# ITGB3 Integrin beta, Gallus gallus [Q92071]

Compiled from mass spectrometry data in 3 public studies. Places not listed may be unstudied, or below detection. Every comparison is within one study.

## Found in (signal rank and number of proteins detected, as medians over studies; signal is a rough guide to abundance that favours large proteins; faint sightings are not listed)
- chondrogenic micromass culture — #1200 of 5900 (1 study)
- bursa of Fabricius (Gallus gallus with Reticuloendotheliosis virus) — #1600 of 5600 (1 study)

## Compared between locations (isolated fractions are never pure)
- migrasomes (collagen) vs cell body [Gallus gallus embryo cells]: 3.2× higher (n=3)
- migrasomes (trypsin) vs cell body [Gallus gallus embryo cells]: 3× higher (n=2)